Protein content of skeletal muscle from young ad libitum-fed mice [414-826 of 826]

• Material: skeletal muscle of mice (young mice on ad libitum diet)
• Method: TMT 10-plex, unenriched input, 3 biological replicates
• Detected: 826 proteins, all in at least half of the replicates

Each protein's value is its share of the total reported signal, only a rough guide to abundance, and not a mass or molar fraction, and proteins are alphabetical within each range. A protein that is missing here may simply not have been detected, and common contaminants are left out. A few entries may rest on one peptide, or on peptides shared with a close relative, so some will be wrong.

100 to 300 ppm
• Akr1b10
• Aldh4a1
• Asrgl1
• Atp5mf
• Bsg
• Cavin2
• Cdc42
• Cep250
• Cfl1
• Chac2
• Clybl
• Cnbp
• Col5a2
• Coq8a
• Cpt2
• Dusp3
• Gdi2
• Gm9493
• Gmpr
• Gsr
• Gsto1
• Isoc2a
• Lmcd1
• Ndufc2
• Ndufv3
• Padi2
• Ppp1r3a
• Ppp2r1a
• Rpl9-ps6
• Rps23
• Rps27a
• Scrn3
• Serpina3k
• Slc16a3
• Tmsb4x
• Ube2m

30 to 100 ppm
• Abca7
• Abcb1b
• Acly
• Acot13
• Acot2
• Actn1
• Acyp1
• Adss2
• Aknad1
• Ankrd52
• Anp32b
• Apoa4
• Apoo
• Ate1
• Atl2
• Atp1b1
• Atp5mk
• Bag3
• Baz1b
• BC048507
• Bcap31
• Bcat2
• Blmh
• Bpgm
• Capn2
• Casq2
• Cast
• Cavin4
• Cct6a
• Cd36
• Cdv3
• Cep290
• Ces1d
• Clip1
• Clnk
• Cmya5
• Col11a1
• Col6a5
• Coro6
• Cox6a2
• Cse1l
• Ctps1
• Cyb5r1
• Dag1
• Dlg2
• Dnm1l
• Dpt
• Dpysl2
• Dvl3
• Dynll2
• Edf1
• Eif4a2
• Eif4b
• Eif4e
• Esd
• Fbxw10
• Fech
• Fgg
• Fis1
• Fkbp3
• Fndc3b
• Gars1
• Gart
• Gc
• Gm10269
• Gm20431
• Gm45713
• Gpx3
• Grm2
• H2ac25
• H2ax
• H2az2
• H2bc3
• Hacd1
• Hibadh
• Hibch
• Hnrnpa2b1
• Hnrnpk
• Hnrnpu
• Hsd17b10
• Hsd3b7
• Hsp90b1
• Hspa4
• Hspb2
• Hspb7
• Ipo5
• Itih3
• Kera
• Klhl40
• Lamb1
• Larp1
• Letm2
• Lmnb1
• Lypla1
• Map2k3
• Map2k4
• Map4
• Mapk12
• Mapt
• Mat2a
• Mfap5
• Mpi
• Mpz
• Mtch2
• Myh11
• Myh7b
• Myl6
• Myl9
• Mylpf
• Naxe
• Ndufa12
• Ndufa13
• Ndufa3
• Ndufb2
• Ndufb3
• Ndufb6
• Ndufb7
• Ndufb8
• Ndufs5
• Ndufs7
• Nexn
• Nol3
• Npas4
• Npm1
• Nt5c3a
• Nutf2
• Nynrin
• Olfr659
• Otol1
• Oxct1
• Pabpc1
• Pard3
• Pccb
• Pfn1
• Pgam1
• Pgls
• Phb1
• Ppfia3
• Ppp1r12b
• Ppp2ca
• Prdx5
• Psma3
• Psma6
• Psma7
• Psmb5
• Psmb7
• Psmc1
• Psmc2
• Psmc3
• Psmc5
• Psmc6
• Psmd3
• Psmd4
• Pzp
• Qpctl
• Rack1
• Rad23b
• Ran
• Rap1a
• Rhoa
• Rpl13
• Rpl15
• Rpl17
• Rpl22
• Rpl23
• Rpl29
• Rpl32
• Rpl36
• Rpl36a-ps1
• Rpl3l
• Rpl6
• Rpl8
• Rplp0
• Rpn1
• Rps11
• Rps12
• Rps14
• Rps18
• Rps19
• Rps2
• Rps21
• Rps25
• Rps5
• Rps6
• Rps8
• Rps9
• S100a1
• S100a6
• Scp2
• Sepsecs
• Serbp1
• Serpina1e
• Slc25a5
• Slc4a1
• Sms
• Smtnl2
• Snx13
• Sorl1
• Stard8
• Sult1d1
• Surf4
• Taldo1
• Tet2
• Tfam
• Tgm2
• Thbs4
• Tigar
• Tkt
• Tmed10
• Tnxb
• Ttr
• Tubb6
• Ubxn1
• Ucp3
• Uxt
• Vps8
• Wdr70
• Yars1
• Ybx3
• ZNF418
• Znf672
• Zswim9

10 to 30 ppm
• Abcf2
• Actr1a
• Adk
• Aifm1
• Aimp2
• Anxa4
• Anxa7
• Apoc1
• Atic
• Btf3
• C3
• Cat
• Cbr1
• Cc2d1b
• Ccdc80
• Cct2
• Cct5
• Cct8
• Cdnf
• Ces1c
• Cfap43
• Clhc1
• Cltb
• Comt
• Coq6
• Coq7
• Cox7a1
• Cryz
• Cstb
• Cul4a
• Dars1
• Dbt
• Dctn2
• Ddx39b
• Ddx3x
• Diaph1
• Ech1
• Eef1b2
• Epb41l3
• Eprs1
• Erp44
• Etnk1
• Fga
• Fitm1
• Flna
• Gbe1
• Gdi1
• Glod4
• Glrx
• Glrx3
• Gnb2
• Gnptab
• Gps1
• Gsta1
• Hagh
• Hhex
• Hnrnpd
• Idh1
• Igkc
• Ilk
• Impa1
• Kif5c
• Krit1
• Lamb2
• Lap3
• Manf
• Maob
• Map2k1
• Mlec
• Mrpl12
• Msn
• Mug1
• Mustn1
• Myl2
• Myom3
• Myoz2
• Mypn
• Ndufa1
• Ndufs4
• Npepps
• Nqo1
• Orm2
• Otub1
• Oxsr1
• Pafah1b1
• Pcbp1
• Pcca
• Pkia
• Plpbp
• Ppa1
• Ppp2r2a
• Prkaa2
• Prkab2
• Psmb1
• Psmc4
• Psmd11
• Psmd2
• Ptges3
• Ptgr2
• Ptma
• Ptms
• Ptprv
• Pus7
• Pygb
• Rab11b
• Rab1a
• Rbm3
• Rcn2
• Rpl11
• Rpl26
• Rpl27
• Rpl31
• Rpl35a
• Rpl5
• Rplp1
• Rps13
• Rps16
• Rps17
• Rps24
• Rps28
• Rtn4
• S100a13
• Selenbp2
• Serpina1d
• Serpina6
• Sgca
• Sgcg
• Ski
• Skp1a
• Smoc2
• Syncrip
• Tbc1d31
• Tmpo
• Tnks2
• Tor1aip1
• Tpm3
• Trap1
• Tuba3a
• Tubb4b
• Tubb5
• Uchl4
• Wdr1
• Ybx1
• Ywhab
• Zc3h11a
• Znf518b

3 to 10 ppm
• Acot4
• Cap2
• Ctsb
• H3-3a
• Psma4
• Rpl12
• Serpina1b
• Slc27a1
• Trim40